Cytosolic Fe-S cluster assembly factor NUBP2 (Nubp2), Mus musculus

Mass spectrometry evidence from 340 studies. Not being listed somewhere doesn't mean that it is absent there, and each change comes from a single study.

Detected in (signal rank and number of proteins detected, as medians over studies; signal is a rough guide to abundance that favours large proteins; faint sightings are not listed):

- C2C12 cells | rank 1200 of 7200 (1 study)
- primary myoblasts | rank 1300 of 6000 (1 study)
- activated B cells | rank 1700 of 7800 (2 studies, 1300 to 2000)
- IMG microglial cells | rank 1700 of 7700 (2 studies)
- Hepa 1-6 cells | rank 1600 of 6100 (2 studies, 1300 to 1800)
- BMA3.1A7 cells | rank 1500 of 5500 (1 study)
- pluripotent stem cells | rank 1800 of 7000 (1 study)
- cytotoxic T cells | rank 1800 of 6600 (5 studies, 1300 to 2100)
- GT1-7 cells | rank 1300 of 3700 (1 study)
- gastruloids | rank 1600 of 5000 (1 study)
- hematopoietic progenitor cells | rank 2000 of 6600 (1 study)
- immortalized bone marrow-derived macrophages | rank 1600 of 4400 (5 studies, 1000 to 1900)
- embryo head | rank 2100 of 7400 (1 study)
- cultured microglia | rank 2100 of 7000 (1 study)
- CGR8 cells | rank 2000 of 6000 (1 study)
- spleen T cells | rank 1500 of 3300 (1 study)
- induced regulatory T cells | rank 1600 of 3800 (1 study)
- CD4+ T cells | rank 2200 of 7100 (7 studies, 1300 to 4200)
- BV-2 cells | rank 2100 of 6200 (3 studies, 1700 to 3500)
- CD8+ T cells | rank 2200 of 6500 (14 studies, middle half 1500 to 2300)
- RAW264.7 cells | rank 1900 of 5300 (3 studies, 1500 to 2600)
- lineage-negative bone marrow cells | rank 1700 of 4000 (1 study)
- MutuDC cells | rank 2200 of 6400 (1 study)
- kidney tubules | rank 2100 of 6100 (2 studies, 1800 to 2400)
- dentate gyrus | rank 1900 of 4700 (1 study)
- activated T cells | rank 1300 of 2300 (1 study)
- spinal cord stem cell cultures | rank 2400 of 7700 (1 study)
- lens fiber cells | rank 1400 of 2400 (1 study)
- leukemia stem cells | rank 2200 of 6100 (2 studies, 2000 to 2400)
- lung adenocarcinoma cells | rank 2100 of 5500 (1 study)
- cancer-associated fibroblasts | rank 2100 of 5500 (1 study)
- small cell lung cancer cells | rank 2200 of 5700 (1 study)
- MIN6 cells | rank 2600 of 8300 (1 study)
- T cells | rank 2400 of 6800 (2 studies, 1700 to 3100)
- MEF cells | rank 2100 of 5100 (1 study)
- bone marrow | rank 2600 of 7600 (2 studies, 2400 to 2800)
- J774A.1 cells | rank 2300 of 5900 (1 study)
- naive CD4+ T cells | rank 1900 of 3800 (2 studies, 1700 to 2000)
- small intestine | rank 2200 of 5200 (1 study)
- immortalized macrophages | rank 2200 of 4900 (1 study)
- bone marrow inflammatory monocytes | rank 2500 of 6700 (1 study)
- neuroblastoma tumor | rank 2800 of 8200 (2 studies, 2500 to 3100)
- Neuro-2a cells | rank 2600 of 6900 (3 studies, 1300 to 4900)
- NIH-3T3 cells | rank 2300 of 5300 (6 studies, 1600 to 2700)
- preCFU-E bone marrow progenitors | rank 2100 of 4400 (1 study)
- splenic red pulp macrophages | rank 2500 of 6400 (1 study)
- γδT17 cells | rank 2500 of 6100 (1 study)
- marginal zone B cells | rank 2200 of 4900 (1 study)
- splenic marginal zone B cells | rank 2200 of 4900 (1 study)
- bone marrow-derived macrophages | rank 2500 of 6200 (8 studies, middle half 2200 to 3100)
- AML12 cells | rank 2400 of 5800 (2 studies, 2100 to 2700)
- thymus | rank 2800 of 7800 (3 studies, 2300 to 3200)
- bone marrow pro/pre-B cells | rank 2100 of 4200 (1 study)
- spleen | rank 2800 of 7500 (9 studies, middle half 2300 to 3800)
- embryonic stem cells | rank 2300 of 5000 (24 studies, middle half 1900 to 2700)
- Th17 cells | rank 2200 of 4600 (2 studies, 1800 to 2700)
- LM3 cells | rank 2500 of 5800 (1 study)
- liver-recruited macrophages | rank 2300 of 4600 (1 study)
- embryonic fibroblasts | rank 2700 of 6400 (21 studies, middle half 2300 to 3200)
- bEnd.3 cells | rank 2500 of 5300 (2 studies, 1500 to 3500)
- ovary | rank 3000 of 7900 (1 study)
- mammary tumor cells | rank 1800 of 2700 (1 study)
- osteoclasts | rank 2000 of 3400 (1 study)
- iKras PDAC cells | rank 2500 of 5100 (1 study)
- mast cells | rank 2800 of 6600 (1 study)
- round spermatids | rank 2700 of 6100 (2 studies, 2200 to 3200)
- mIMCD-3 cells | rank 2500 of 5100 (2 studies, 2000 to 3000)
- T-cell blasts | rank 2200 of 4100 (1 study)
- embryonic cerebral cortex | rank 2700 of 6200 (2 studies, 1900 to 3600)
- retinal progenitor cells | rank 2400 of 4700 (1 study)
- B cells | rank 2900 of 6800 (2 studies, 2600 to 3300)
- bone marrow monocytes | rank 2300 of 4100 (1 study)
- intestinal organoids | rank 2600 of 5300 (2 studies, 2600 to 2700)
- somites | rank 3200 of 7500 (1 study)
- Hoxb8 progenitor cells | rank 2500 of 4800 (1 study)
- blood progenitor cells | rank 3300 of 8300 (1 study)
- Hoxb8-derived macrophages | rank 2400 of 4300 (1 study)
- alveolar macrophages | rank 2400 of 4000 (1 study)
- activated CD4+ T cells | rank 2500 of 4600 (2 studies, 2100 to 3000)
- macrophages | rank 2800 of 5500 (2 studies, 2100 to 3400)
- pericytes | rank 2600 of 5000 (1 study)
- pancreatic cancer cells | rank 3200 of 7100 (1 study)
- C2C12 myotubes | rank 2300 of 3800 (3 studies, 1100 to 4400)
- muscle stem cells | rank 3100 of 6900 (1 study)
- nucleus pulposus | rank 2500 of 4300 (1 study)
- spermatogonia | rank 3000 of 5900 (2 studies, 2900 to 3000)
- bone marrow neutrophils | rank 2300 of 3400 (1 study)
- LLC cells | rank 2900 of 5500 (1 study)
- anterior presomitic mesoderm | rank 3400 of 7500 (1 study)
- colon | rank 3600 of 8800 (3 studies, 2500 to 5000)
- hepatoma cells | rank 3600 of 8600 (1 study)
- embryo | rank 2900 of 5400 (2 studies, 2600 to 3200)
- intestinal crypts | rank 2500 of 4100 (1 study)
- preosteoclasts | rank 2900 of 5600 (1 study)
- head | rank 3000 of 5800 (1 study)
- colon epithelial cells | rank 3200 of 6200 (2 studies, 2200 to 4100)
- blastocyst | rank 2700 of 4400 (3 studies, 1700 to 2700)
- liver | rank 3000 of 5700 (44 studies, middle half 2600 to 3400)
- jejunum | rank 3300 of 6700 (2 studies, 2500 to 4100)
- stomach | rank 3500 of 7400 (2 studies, 3200 to 3700)
- preMegE bone marrow progenitors | rank 2600 of 4200 (1 study)
- peritoneal macrophages | rank 3300 of 6800 (1 study)
- neocortex | rank 2900 of 5100 (1 study)
- microglia | rank 3300 of 6500 (6 studies, 2500 to 5700)
- posterior presomitic mesoderm | rank 3500 of 7400 (1 study)
- natural killer cells | rank 2800 of 4600 (1 study)
- pelvis | rank 3200 of 6100 (1 study)
- epididymal white adipose tissue | rank 3400 of 6700 (2 studies, 3000 to 3800)
- spinal cord macrophages | rank 3800 of 8400 (1 study)
- paw skin | rank 3500 of 6900 (2 studies, 3300 to 3700)
- testis | rank 3600 of 7200 (5 studies, 3200 to 4200)
- astrocytes | rank 3400 of 6400 (2 studies, 3200 to 3600)
- spleen B cells | rank 3300 of 5900 (2 studies, 3000 to 3500)
- Ba/F3 cells | rank 3000 of 4900 (3 studies, 1700 to 3500)
- lung neutrophils | rank 2700 of 4200 (1 study)
- full-grown oocytes | rank 2800 of 4200 (1 study)
- fibroblasts | rank 3400 of 6400 (2 studies, 2500 to 4300)
- B16 cells | rank 3200 of 5600 (1 study)
- forearm bone | rank 3400 of 6400 (1 study)
- femur | rank 3400 of 6200 (1 study)
- lung fibroblasts | rank 3600 of 7100 (1 study)
- tenocytes | rank 3400 of 6200 (1 study)
- late 1-cell embryo | rank 3100 of 5200 (2 studies, 3100 to 3200)
- kidney | rank 3500 of 6700 (9 studies, middle half 2900 to 4500)
- Hoxb8-derived neutrophils | rank 2700 of 3900 (1 study)
- gonadal adipose tissue | rank 3500 of 6400 (1 study)
- AML cells | rank 3300 of 5600 (1 study)
- cortical neurons | rank 3700 of 6900 (1 study)
- MII oocytes | rank 3200 of 5200 (2 studies, 3100 to 3400)
- heart | rank 3100 of 4700 (2 studies, 3000 to 3100)
- spermatocytes | rank 3800 of 7000 (1 study)
- lung tumor | rank 3400 of 5500 (1 study)
- cerebellum | rank 3600 of 6200 (2 studies, 3400 to 3800)
- quadriceps muscle | rank 3100 of 4700 (2 studies, 2700 to 3500)
- hippocampus | rank 3900 of 7300 (5 studies, 3700 to 5500)
- gonadal white adipocytes | rank 4000 of 7600 (1 study)
- hypothalamus | rank 3800 of 6700 (2 studies, 3600 to 4000)
- MH22a cells | rank 3700 of 6300 (1 study)
- Th2 cells | rank 3900 of 7200 (2 studies, 3100 to 4800)
- subcutaneous white adipose tissue | rank 3600 of 6100 (3 studies, 2200 to 4500)
- left ventricle | rank 3400 of 5100 (2 studies, 3200 to 3500)
- intestine | rank 3700 of 6200 (2 studies, 2900 to 4600)
- late 2-cell embryo | rank 3400 of 5200 (2 studies)
- mini-oocytes | rank 3700 of 6000 (1 study)
- right ventricle | rank 3400 of 5000 (2 studies)
- calvarial osteoblasts | rank 3300 of 4800 (1 study)
- lymph node T cells | rank 4000 of 7000 (1 study)
- large intestine | rank 4100 of 7300 (1 study)
- retina | rank 3700 of 5800 (1 study)
- hippocampal neurons | rank 4300 of 8000 (1 study)
- cortex | rank 4000 of 6700 (1 study)
- podocytes | rank 4200 of 7400 (1 study)
- dorsal root ganglion | rank 4600 of 8800 (2 studies, 4400 to 4800)
- spinal cord neural stem cells | rank 3600 of 5400 (1 study)
- activated splenocytes | rank 3500 of 5000 (1 study)
- lung | rank 4300 of 7400 (8 studies, middle half 4200 to 4900)
- subcutaneous adipose tissue | rank 4700 of 8700 (1 study)
- N9 microglia | rank 4000 of 6300 (1 study)
- visceral adipose tissue | rank 4700 of 8700 (1 study)
- intestinal epithelial cells | rank 4300 of 7300 (1 study)
- glomerulus | rank 4000 of 6300 (3 studies, 2000 to 4400)
- brain | rank 4400 of 7500 (7 studies, 2100 to 6700)
- brown adipose tissue | rank 3900 of 6000 (4 studies, 3100 to 5400)
- sciatic nerve | rank 4200 of 6700 (4 studies, 3000 to 4400)
- cortical astrocytes | rank 4100 of 6500 (1 study)
- right atrium | rank 3800 of 5500 (1 study)
- brain endothelial cells | rank 4400 of 7200 (1 study)
- pancreatic islets | rank 4800 of 8500 (2 studies, 4200 to 5300)
- NSC-34 cells | rank 4100 of 6300 (1 study)
- colon epithelium (Mus musculus with Citrobacter rodentium) | rank 4200 of 6300 (1 study)
- B16-F10 cells | rank 4600 of 7400 (1 study)
- ileum | rank 4200 of 6100 (1 study)
- cerebral cortex | rank 4500 of 6800 (1 study)
- pancreas | rank 4800 of 7400 (2 studies, 4500 to 5100)
- glomeruli | rank 5600 of 9700 (1 study)
- thalamus | rank 5400 of 8800 (1 study)
- ML-1 cells | rank 4900 of 7100 (1 study)
- thoracic aorta | rank 5300 of 7900 (1 study)
- primary neurons | rank 5800 of 9200 (1 study)

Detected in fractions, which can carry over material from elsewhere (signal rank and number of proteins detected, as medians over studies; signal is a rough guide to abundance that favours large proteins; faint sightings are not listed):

- stem cells, chromatin | rank 880 of 4300 (1 study)
- C2C12 cells, cytoplasm | rank 1200 of 6900 (1 study)
- bone marrow, cytoplasm | rank 1300 of 7300 (1 study)

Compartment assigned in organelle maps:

- cytoplasm | liver

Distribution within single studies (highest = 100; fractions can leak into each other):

- blastocyst 100, morula 89, 8-cell embryo 64, late 1-cell embryo 60, down to late 2-cell embryo 47
- liver 100, kidney 86, brain 50
- small intestine 100, bone marrow 96, spleen 92, liver 88, down to heart 31
- fractions of neural stem cells: cytosol 100, whole 57, nucleus 17

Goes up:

- LPS + IL-4 stimulation vs naive, in primary B cells from mouse lymph nodes, activated in culture: 1.7-fold (n=3)
- anti-IgM + anti-CD40 (40 h) vs naive, in B cells purified from lymph nodes of adult C57BL/6 mice: 1.5-fold (n=3)
- anti-IgM + anti-CD40 + IL-4 (40 h) vs naive, in B cells purified from lymph nodes of adult C57BL/6 mice: 1.6-fold (n=3)
- CD3/CD28 stimulation for 48 h vs not stimulated, Foxk1 knockout, in CD8+ T cells from wild-type mice: 1.6-fold (n=4)
- DSS colitis day 10 vs healthy, in decellularized extracellular matrix of colon from mice: 1.9-fold (n=5)
- day 3 vs day 0 of reprogramming, CYLD-deficient, in mouse embryonic fibroblasts and early iPSC colonies during reprogramming with Yamanaka factors: 1.7-fold (n=3)
- 2i + LIF medium vs serum + LIF medium, in chromatin purified by SPACE from 46C mouse embryonic stem cells: 1.5-fold (n=2)
- heterozygous Chchd10 mutant knock-in vs wild type, in heart tissue of mice: 1.8-fold (n=4)
- hepatocyte Tsc1 knockout with RagA GTP vs wild type, in livers of adult female mice after 24 h fasting: 1.3-fold (n=4)
- hepatocyte-specific Atg7 knockout vs control, in cytoplasmic fraction of livers from 3-month-old C57BL/6 mice: 2.6-fold
- hepatocyte Atg7 knockout with p62 S351A vs control, in cytoplasmic fraction of livers from 3-month-old C57BL/6 mice: 2.9-fold
- 24 h activation with anti-CD3/CD28 vs resting, young mice, in naive CD4+ T cells purified from spleens of mice: 1.8-fold (n=3)
- beta-cell Vps41 knockout vs floxed control, in pancreatic islets of female mice: 1.8-fold (n=3)

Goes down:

- mTOR inhibitor (2 days) vs normal E4.5, in single pre-implantation mouse embryos: 1.7-fold (n=5)
- wild-type C. rodentium-attached cells (6 dpi) vs uninfected, in EpCAM+ colonic epithelial cells sorted from distal colon of C57BL/6 mice: 1.8-fold (n=3)
- CRM12 C. rodentium-attached cells (6 dpi) vs uninfected, in EpCAM+ colonic epithelial cells sorted from distal colon of C57BL/6 mice: 1.7-fold (n=3)
- CYLD-deficient vs wild-type, day 3 of reprogramming, in mouse embryonic fibroblasts and early iPSC colonies during reprogramming with Yamanaka factors: 1.6-fold (n=3)
- serum/LIF steady state vs 2iL ground state, in mouse E14Tg2a embryonic stem cells: 1.7-fold (n=3)
- valinomycin with oleic acid vs valinomycin alone, in mouse NIH-3T3 fibroblasts: quantified only in Valinomycin (n=3)
- cycloheximide vs control, in mouse NIH/3T3 fibroblasts: 3.4-fold (n=4)
- postnatal day 15 vs day 10, in oocytes isolated from mouse ovaries: 1.6-fold (n=6)
- round spermatids vs late diplotene spermatocytes, in sorted male germ cells from mouse testis: 1.6-fold (n=3)
- anti-IL-17RA antibody vs vehicle gel, both with imiquimod, in back skin of adult mice: 1.6-fold (n=6)

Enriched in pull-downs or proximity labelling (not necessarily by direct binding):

- wild-type bait pull-down vs control pull-down, in affinity pull-downs from cultured mouse cells: 2.3-fold (n=3)
- ATG7(2) pull-down vs empty vector pull-down, in anti-FLAG pull-downs from Atg7 knockout mouse embryonic fibroblasts: 2.8-fold (n=3)

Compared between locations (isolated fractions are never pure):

- kidney vs brain, in Mus musculus: 1.7-fold higher (n=2)
- kidney vs liver, ZT4, in Mus musculus nuclear extract: 1.6-fold higher (n=3)
- left atrium vs left ventricle, in heart tissue of mice: 1.8-fold lower (n=3)
- liver vs brain, in Mus musculus: 2-fold higher (n=2)
- lung vs liver, ZT10, in Mus musculus nuclear extract: 3.2-fold lower (n=3)
- nucleus vs whole cell input, in mouse neural stem cells: 3.2-fold lower (n=4)
- nucleus vs cytosol, in mouse neural stem cells: 5.9-fold lower (n=4)
- pDC vs cDC1, in Mus musculus: 1.7-fold lower (n=4)
- preCFU-E vs preMegE, both wild type, in Mus musculus: 1.6-fold higher (n=3)
- exosomes vs parental cell lysate, in Mus musculus T-cell blasts: 4.3-fold lower (n=3)